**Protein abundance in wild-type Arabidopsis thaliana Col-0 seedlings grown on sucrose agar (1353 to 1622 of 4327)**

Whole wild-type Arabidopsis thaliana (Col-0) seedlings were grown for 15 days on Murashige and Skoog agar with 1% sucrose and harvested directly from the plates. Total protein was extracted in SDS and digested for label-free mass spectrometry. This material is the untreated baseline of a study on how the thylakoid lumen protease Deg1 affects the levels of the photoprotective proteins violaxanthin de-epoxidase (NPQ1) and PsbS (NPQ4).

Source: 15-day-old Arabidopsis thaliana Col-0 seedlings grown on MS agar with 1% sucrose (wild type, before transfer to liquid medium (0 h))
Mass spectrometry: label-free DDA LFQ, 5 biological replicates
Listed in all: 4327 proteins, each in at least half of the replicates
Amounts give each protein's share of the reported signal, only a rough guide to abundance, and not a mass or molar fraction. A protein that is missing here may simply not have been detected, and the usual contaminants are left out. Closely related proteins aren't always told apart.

symbol,description,abundance (ppm),detected in
RPS28C,Small ribosomal subunit protein eS28x,72,5/5
At3g44620,acid phosphatase,72,5/5
PTEN2A,"Phosphatidylinositol 3,4,5-trisphosphate 3-phosphatase and protein-tyrosine-phosphatase PTEN2A",71,5/5
ACLB-1,ATP-citrate synthase beta chain protein 1,71,5/5
RHON1,"Rho-N domain-containing protein 1, chloroplastic",71,5/5
At1g50450,Saccharopine dehydrogenase NADP binding domain-containing protein,71,5/5
IMDH2,"3-isopropylmalate dehydrogenase 2, chloroplastic",71,5/5
CHUP1,"Protein CHUP1, chloroplastic",71,5/5
At1g58270,Expressed protein,71,5/5
PMI1,Protein PLASTID MOVEMENT IMPAIRED 1,71,5/5
At5g02940,Putative ion channel POLLUX-like 1,71,5/5
ndhS,"NAD(P)H-quinone oxidoreductase subunit S, chloroplastic",71,5/5
RHD3,Protein ROOT HAIR DEFECTIVE 3,70,5/5
LPA1,"Protein LOW PSII ACCUMULATION 1, chloroplastic",70,5/5
At3g12050,Uncharacterized protein At3g12050,70,5/5
PKP3,"Plastidial pyruvate kinase 3, chloroplastic",70,5/5
At2g25830,Probable transcriptional regulatory protein At2g25830,70,5/5
At2g24420,AT2G24420 protein,70,5/5
At2g30620,Histone H1.2,69,5/5
At3g56460,Enoyl reductase (ER) domain-containing protein,69,5/5
PSAH1,"Photosystem I reaction center subunit VI-1, chloroplastic",69,5/5
ndhK,"NAD(P)H-quinone oxidoreductase subunit K, chloroplastic",69,5/5
APG3,"Peptide chain release factor APG3, chloroplastic",69,5/5
BIG3,Brefeldin A-inhibited guanine nucleotide-exchange protein 3,69,5/5
At3g04600,"Tryptophan--tRNA ligase, cytoplasmic",69,5/5
PUR5,"Phosphoribosylformylglycinamidine cyclo-ligase, chloroplastic",69,5/5
At1g22430,Alcohol dehydrogenase-like 1,69,5/5
GLN1-3,Glutamine synthetase cytosolic isozyme 1-3,69,5/5
VEP1,"3-oxo-Delta(4,5)-steroid 5-beta-reductase",69,5/5
TPS7,"Probable alpha,alpha-trehalose-phosphate synthase [UDP-forming] 7",69,5/5
TIC56,"Protein TIC 56, chloroplastic",69,5/5
ACP3,"Acyl carrier protein 3, chloroplastic",69,5/5
PHT2-1,"Inorganic phosphate transporter 2-1, chloroplastic",69,5/5
CIB22,NADH dehydrogenase [ubiquinone] 1 beta subcomplex subunit 9,68,5/5
At1g16350,Inosine-5'-monophosphate dehydrogenase 2,68,5/5
VAMP722/VAMP721/VAMP725/…,Vesicle-associated membrane protein 722,68,5/5
At2g22230,3-hydroxyacyl-[acyl-carrier-protein] dehydratase,68,5/5
PSRP6,Large ribosomal subunit protein cL38,68,5/5
KAS2,"3-oxoacyl-[acyl-carrier-protein] synthase II, chloroplastic",68,5/5
CHI3,Probable chalcone--flavanone isomerase 3,68,5/5
HGO,"Homogentisate 1,2-dioxygenase",68,5/5
AHA3,"ATPase 3, plasma membrane-type",67,5/5
At2g30695,peptidylprolyl isomerase,67,5/5
RANBP1A,Ran-binding protein 1 homolog a,67,5/5
ABC1K8,"Protein ACTIVITY OF BC1 COMPLEX KINASE 8, chloroplastic",67,5/5
REC3,Protein REDUCED CHLOROPLAST COVERAGE 3,67,5/5
RH38,DEAD-box ATP-dependent RNA helicase 38,67,5/5
At5g16150,Plastidic glucose transporter 4,67,5/5
BAG7,BAG family molecular chaperone regulator 7,67,5/5
At4g18440,Adenylosuccinate lyase,66,5/5
At4g39150,AT4g39150/T22F8_50,66,5/5
PFP-BETA2,Pyrophosphate--fructose 6-phosphate 1-phosphotransferase subunit beta 2,66,5/5
TUBA4,Tubulin alpha-4 chain,66,5/5
GSTU17,Glutathione S-transferase U17,66,5/5
RGP1,UDP-arabinopyranose mutase 1,66,5/5
GYRA,"DNA gyrase subunit A, chloroplastic/mitochondrial",66,5/5
At3g48140,(thale cress) hypothetical protein,66,5/5
RAD23D,Ubiquitin receptor RAD23d,66,5/5
At5g17530,"phosphoglucomutase (alpha-D-glucose-1,6-bisphosphate-dependent)",66,5/5
At3g29185,Uncharacterized protein At3g29185,66,5/5
YMF19,ATP synthase protein YMF19,66,5/5
AT5G38530,,65,5/5
PUR2,"Phosphoribosylamine--glycine ligase, chloroplastic",65,5/5
GEBPL,GLABROUS1 enhancer-binding protein-like,65,5/5
LTA3,"Dihydrolipoyllysine-residue acetyltransferase component 1 of pyruvate dehydrogenase complex, mitochondrial",65,5/5
ACO4,1-aminocyclopropane-1-carboxylate oxidase 4,65,5/5
GDPDL4,Glycerophosphodiester phosphodiesterase GDPDL4,65,5/5
JAL11,Jacalin-related lectin 11,65,5/5
PFP-BETA1,Pyrophosphate--fructose 6-phosphate 1-phosphotransferase subunit beta 1,65,5/5
ISPD,"2-C-methyl-D-erythritol 4-phosphate cytidylyltransferase, chloroplastic",65,5/5
PK,Pyridoxal kinase,65,5/5
GC1,"Epimerase family protein SDR39U1 homolog, chloroplastic",65,5/5
UGT74D1,UDP-glycosyltransferase 74D1,65,5/5
LON2,"Lon protease homolog 2, peroxisomal",65,5/5
AT3G53990,,64,5/5
At4g14301,Transmembrane protein,64,4/5
AAE7,"Acetate/butyrate--CoA ligase AAE7, peroxisomal",64,5/5
PIP1-3,Aquaporin PIP1-3,64,5/5
RPL10C,Large ribosomal subunit protein uL16x,64,5/5
At3g20790,NAD(P)-binding Rossmann-fold superfamily protein,64,5/5
At2g21620,(thale cress) hypothetical protein,64,5/5
RFNR1,"Ferredoxin--NADP reductase, root isozyme 1, chloroplastic",64,5/5
AT5G60160,,64,5/5
CRRSP38,Cysteine-rich repeat secretory protein 38,63,5/5
At3g26720,Alpha-mannosidase At3g26720,63,5/5
At5g46070,Uncharacterized protein At5g46070,63,5/5
APP1,Aminopeptidase P1,63,5/5
At5g14120,(thale cress) hypothetical protein,63,5/5
CCT6A,T-complex protein 1 subunit zeta 1,63,5/5
At1g10510,Emb2004,63,5/5
UGT73B1,UDP-glycosyltransferase 73B1,63,5/5
ATHX,"Thioredoxin X, chloroplastic",63,5/5
rpoC1,DNA-directed RNA polymerase subunit beta',63,5/5
At2g29340,Tropinone reductase homolog At2g29340,63,5/5
PPT1,"Phosphoenolpyruvate/phosphate translocator 1, chloroplastic",63,5/5
WHY3,"Single-stranded DNA-binding protein WHY3, chloroplastic",63,5/5
TATA,"Sec-independent protein translocase protein TATA, chloroplastic",63,5/5
PHOT1,Phototropin-1,63,5/5
ETFQO,"Electron transfer flavoprotein-ubiquinone oxidoreductase, mitochondrial",63,5/5
AT3G07480,,63,5/5
At1g29470,Probable methyltransferase PMT24,62,5/5
RPL32B,Large ribosomal subunit protein eL32y,62,5/5
GUN4,"Tetrapyrrole-binding protein, chloroplastic",62,5/5
FKBP12,Peptidyl-prolyl cis-trans isomerase FKBP12,62,5/5
PTC52,"Protochlorophyllide-dependent translocon component 52, chloroplastic",62,5/5
MIRO1,Mitochondrial Rho GTPase 1,62,5/5
At3g44330,Nicalin,62,5/5
PSAH2,"Photosystem I reaction center subunit VI-2, chloroplastic",62,5/5
ASPG1,Protein ASPARTIC PROTEASE IN GUARD CELL 1,62,5/5
At3g20370,TRAF-like family protein,62,5/5
PHB2,"Prohibitin-2, mitochondrial",62,5/5
PAP9,"Probable plastid-lipid-associated protein 9, chloroplastic",62,5/5
PNSL2,"Photosynthetic NDH subunit of lumenal location 2, chloroplastic",62,5/5
PRFB1,"Peptide chain release factor PrfB1, chloroplastic",62,5/5
DRP2B,Dynamin-2B,62,5/5
PP2AA2,Serine/threonine-protein phosphatase 2A 65 kDa regulatory subunit A beta isoform,61,5/5
VLN4,Villin-4,61,5/5
PLAT2,PLAT domain-containing protein 2,61,5/5
GET3B,ATPase GET3B,61,5/5
At1g30630,Coatomer subunit epsilon-1,61,5/5
NFS2,"Cysteine desulfurase 1, chloroplastic",61,5/5
UGT78D1,Flavonol-3-O-rhamnosyltransferase,61,5/5
PCS1,Glutathione gamma-glutamylcysteinyltransferase 1,61,5/5
At4g34290,(thale cress) hypothetical protein,61,5/5
ACX3,"Acyl-coenzyme A oxidase 3, peroxisomal",61,5/5
CCR1,Cinnamoyl-CoA reductase 1,61,5/5
EIF4G,Eukaryotic translation initiation factor 4G,61,5/5
FAX1,"Protein FATTY ACID EXPORT 1, chloroplastic",61,5/5
RPS3C,Small ribosomal subunit protein uS3x,61,5/5
CYP83B1,Cytochrome P450 83B1,60,5/5
OVA5,"Lysine--tRNA ligase, chloroplastic/mitochondrial",60,5/5
PCK1,Phosphoenolpyruvate carboxykinase (ATP) 1,60,5/5
AGT2,"Alanine--glyoxylate aminotransferase 2 homolog 1, mitochondrial",60,5/5
CAM4,Calmodulin-1,60,5/5
OTU2,OVARIAN TUMOR DOMAIN-containing deubiquitinating enzyme 2,60,5/5
EIF4B2,Eukaryotic translation initiation factor 4B2,60,5/5
TOC34,"Translocase of chloroplast 34, chloroplastic",60,5/5
FLA9,Fasciclin-like arabinogalactan protein 9,60,5/5
TSB1,"Tryptophan synthase beta chain 1, chloroplastic",60,5/5
At1g57770,FAD/NAD(P)-binding oxidoreductase family protein,60,5/5
PTAC10,Protein PLASTID TRANSCRIPTIONALLY ACTIVE 10,60,5/5
FZL,"Probable transmembrane GTPase FZO-like, chloroplastic",60,5/5
WHY1,"Single-stranded DNA-binding protein WHY1, chloroplastic",60,5/5
HEMA2,"Glutamyl-tRNA reductase 2, chloroplastic",60,3/5
EIF(ISO)4E,Eukaryotic translation initiation factor isoform 4E,60,5/5
HISN1A,"ATP phosphoribosyltransferase 1, chloroplastic",60,5/5
SSL4,Protein STRICTOSIDINE SYNTHASE-LIKE 4,60,5/5
LSMT-L,"[Fructose-bisphosphate aldolase]-lysine N-methyltransferase, chloroplastic",60,5/5
MVD1/MVD2,"Diphosphomevalonate decarboxylase MVD1, peroxisomal",60,5/5
VDAC4,Mitochondrial outer membrane protein porin 4,60,5/5
At5g01650,Tautomerase/MIF superfamily protein,59,5/5
RIBA1,"Bifunctional riboflavin biosynthesis protein RIBA 1, chloroplastic",59,5/5
At1g76140,Prolyl endopeptidase,59,5/5
At2g39190,ABC1 atypical kinase-like domain-containing protein,59,5/5
RPT2,Root phototropism protein 2,59,5/5
At4g39680,SAP domain-containing protein,59,5/5
FAH,Fumarylacetoacetase,59,5/5
LLP,Lectin-like protein,59,5/5
AT3G52500,,58,5/5
PIP2-6,Probable aquaporin PIP2-6,58,5/5
PAA1,Proteasome subunit alpha type-6-A,58,5/5
PGR5,"Protein PROTON GRADIENT REGULATION 5, chloroplastic",58,5/5
At4g25900,glucose-6-phosphate 1-epimerase,58,5/5
ADNT1,Mitochondrial adenine nucleotide transporter ADNT1,58,5/5
AT5G35430,,58,5/5
GRXS17,Monothiol glutaredoxin-S17,58,5/5
At2g26340,Expressed protein,58,5/5
ENO1,"Enolase 1, chloroplastic",58,5/5
CYP19-3,Peptidyl-prolyl cis-trans isomerase CYP19-3,58,5/5
GSTT1,Glutathione S-transferase T1,58,5/5
VHA-B2,V-type proton ATPase subunit B2,58,5/5
At5g62140,Uncharacterized protein At5g62140,58,5/5
At2g37690,phosphoribosylaminoimidazole carboxylase,58,5/5
At1g62640,"Beta-ketoacyl-[acyl-carrier-protein] synthase III, chloroplastic",58,5/5
VCS,Enhancer of mRNA-decapping protein 4,57,5/5
PDIL2-3,Protein disulfide-isomerase 2-3,57,5/5
IMPA1,Importin subunit alpha-1,57,5/5
ADK2,Adenosine kinase 2,57,5/5
PTAC5,"Protein disulfide isomerase pTAC5, chloroplastic",57,5/5
AT2G32090,,57,5/5
At4g12600,Ribosomal protein L7Ae/L30e/S12e/Gadd45 family protein,57,5/5
IPMS1,"2-isopropylmalate synthase 1, chloroplastic",57,5/5
FOLD4,"Bifunctional protein FolD 4, chloroplastic",57,5/5
RPS31,Small ribosomal subunit protein bTHXc,57,5/5
AT5G56350,,57,5/5
TL20.3,"Thylakoid lumenal protein TL20.3, chloroplastic",57,5/5
At1g33810,Uncharacterized protein,57,5/5
AT4G10060,,56,5/5
IAR4,"Pyruvate dehydrogenase E1 component subunit alpha-2, mitochondrial",56,5/5
AP1M2,AP-1 complex subunit mu-2,56,5/5
UGT74B1,UDP-glycosyltransferase 74B1,56,5/5
At1g52740,Probable histone H2A variant 3,56,5/5
At5g20140,(thale cress) hypothetical protein,56,5/5
CLPP2,"ATP-dependent Clp protease proteolytic subunit 2, mitochondrial",56,5/5
At4g20830,Berberine bridge enzyme-like 19,56,5/5
AT4G39960,,56,5/5
STR10,Rhodanese-like domain-containing protein 10,56,5/5
At4g17560,Large ribosomal subunit protein bL19cz,56,5/5
SS3,"Starch synthase 3, chloroplastic/amyloplastic",56,5/5
LIR1,"Light-regulated protein 1, chloroplastic",56,5/5
At5g65840,Thioredoxin superfamily protein,56,5/5
ALEU/At3g45310,Thiol protease aleurain,55,5/5
PPA2,Soluble inorganic pyrophosphatase 2,55,5/5
HAT,Zinc finger BED domain-containing protein DAYSLEEPER,55,5/5
CYP20-1,Peptidyl-prolyl cis-trans isomerase CYP20-1,55,5/5
ENODL15,Early nodulin-like protein 15,55,5/5
At5g59250,"D-xylose-proton symporter-like 3, chloroplastic",55,5/5
At4g24930,"Thylakoid lumenal 17.9 kDa protein, chloroplastic",55,5/5
Mge2,"GrpE protein homolog 2, mitochondrial",55,5/5
RPS26C,Small ribosomal subunit protein eS26x,55,5/5
HCF164,"Thioredoxin-like protein HCF164, chloroplastic",55,5/5
At5g16400,"Thioredoxin F2, chloroplastic",55,5/5
PAF1,Proteasome subunit alpha type-1-A,55,5/5
At3g03920,Putative H/ACA ribonucleoprotein complex subunit 1-like protein 1,55,5/5
At3g12260,NADH dehydrogenase [ubiquinone] 1 alpha subcomplex subunit 6,55,5/5
GET3A,ATPase GET3A,55,5/5
NTF2,Nuclear transport factor 2,55,5/5
At2g32520,Alpha/beta-Hydrolases superfamily protein,55,5/5
At1g27090,(thale cress) hypothetical protein,55,5/5
DDI1,Protein DNA-DAMAGE INDUCIBLE 1,55,5/5
VTE1,"Tocopherol cyclase, chloroplastic",55,5/5
UGT75D1,UDP-glycosyltransferase 75D1,55,5/5
UGT89C1,Flavonol 7-O-rhamnosyltransferase,55,5/5
SPS4,Sucrose-phosphate synthase 4,54,5/5
MCCA,"Methylcrotonoyl-CoA carboxylase subunit alpha, mitochondrial",54,5/5
At1g21500,(thale cress) hypothetical protein,54,5/5
MIC60,"MICOS complex subunit MIC60, mitochondrial",54,5/5
EMB2369,"Leucine--tRNA ligase, chloroplastic/mitochondrial",54,5/5
CHI1,Chalcone--flavanone isomerase 1,54,5/5
NMT1,Glycylpeptide N-tetradecanoyltransferase 1,54,5/5
COPT5,Copper transporter 5,54,5/5
FAP3,"Fatty-acid-binding protein 3, chloroplastic",54,5/5
FDH,3-ketoacyl-CoA synthase 10,54,5/5
NMT3,Phosphoethanolamine N-methyltransferase 3,54,5/5
SECE1,Preprotein translocase subunit SECE1,54,5/5
DAAT,"D-amino-acid transaminase, chloroplastic",54,5/5
LTD,Protein LHCP TRANSLOCATION DEFECT,53,5/5
LACS6,"Long chain acyl-CoA synthetase 6, peroxisomal",53,5/5
At5g11770,"NADH dehydrogenase [ubiquinone] iron-sulfur protein 7, mitochondrial",53,5/5
EMB2768,"Tyrosine--tRNA ligase, chloroplastic/mitochondrial",53,5/5
CYP83A1,Cytochrome P450 83A1,53,5/5
SBT1.8,Subtilisin-like protease SBT1.8,53,5/5
At1g65230,"Transmembrane protein, putative (DUF2358)",53,5/5
SR34A,Serine/arginine-rich splicing factor SR34A,53,5/5
CGR2,Probable pectin methylesterase CGR2,53,5/5
FAX2,"Protein FATTY ACID EXPORT 2, chloroplastic",53,5/5
SYP71,Syntaxin-71,53,5/5
FSD2,"Superoxide dismutase [Fe] 2, chloroplastic",52,5/5
DJ1B,Protein DJ-1 homolog B,52,5/5
PSAT2,"Phosphoserine aminotransferase 2, chloroplastic",52,5/5
At5g66090,Cell wall integrity/stress response component,52,5/5
At5g38520,AB hydrolase-1 domain-containing protein,52,5/5
At3g57050,"Cystathionine beta-lyase, chloroplastic",52,5/5
At5g64460,Phosphoglycerate mutase-like protein 1,52,5/5
DAPB1,"4-hydroxy-tetrahydrodipicolinate reductase 1, chloroplastic",52,5/5
ABCF4,ABC transporter F family member 4,52,5/5
GSTF7,Glutathione S-transferase F7,52,5/5
At5g10160,3-hydroxyacyl-[acyl-carrier-protein] dehydratase,52,5/5
SUMO1,Small ubiquitin-related modifier 1,52,4/5
ARD3/ARD2,Acireductone dioxygenase 3,52,5/5
SDH6,"Succinate dehydrogenase subunit 6, mitochondrial",52,5/5
BIP1,Heat shock 70 kDa protein BIP1,52,5/5
SSU3,3-isopropylmalate dehydratase small subunit 3,52,5/5
GSTU7,Glutathione S-transferase U7,52,5/5
RABG3A,Ras-related protein RABG3a,52,5/5
FC2,"Ferrochelatase-2, chloroplastic",52,5/5
OASC,"Cysteine synthase, mitochondrial",51,5/5
At1g26850,Probable methyltransferase PMT2,51,5/5
PMDH1,"Malate dehydrogenase 1, peroxisomal",51,5/5
SAT3,"Serine acetyltransferase 3, mitochondrial",51,5/5